== ZMO1794 (TIGR02300 family protein), Zymomonas mobilis ==

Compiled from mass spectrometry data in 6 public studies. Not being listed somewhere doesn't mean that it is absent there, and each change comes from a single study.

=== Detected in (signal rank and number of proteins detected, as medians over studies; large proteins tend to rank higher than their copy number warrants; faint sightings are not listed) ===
  cultured cells  #630 of 1500 (6 studies, 550 to 890)

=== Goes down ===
  cellobiose-adapted growth vs glucose growth, in cell pellets of Zymomonas mobilis ZM4 expressing Caulobacter crescentus glycosyl hydrolase GH3: 1.8x (n=3)
  minimal vs rich medium, anaerobic, growth phase, in Zymomonas mobilis ZM4 cells grown in minimal medium with glucose vs Zymomonas mobilis ZM4 cells grown in rich medium with glucose: 1.6x (n=3)
  100% hydrolysate vs minimal medium, in Zymomonas mobilis ZM4 cultures grown anaerobically: 1.6x (n=3)
  0.3 M ethanol vs untreated minimal medium, in Zymomonas mobilis ZM4 cultures grown anaerobically: 1.5x (n=3)